== Salmo salar DHE3 – glutamate dehydrogenase ==

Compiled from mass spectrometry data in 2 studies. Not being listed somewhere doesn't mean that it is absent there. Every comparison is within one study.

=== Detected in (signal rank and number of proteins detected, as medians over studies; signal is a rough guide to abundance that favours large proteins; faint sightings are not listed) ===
- skin mucus	#140 of 860 (1 study)
- pituitary gland	#1600 of 9400 (1 study)
- telencephalon	#3500 of 9700 (1 study)
- medulla oblongata	#4200 of 9100 (1 study)
- optic tectum	#4600 of 9400 (1 study)
- cerebellum	#5000 of 9300 (1 study)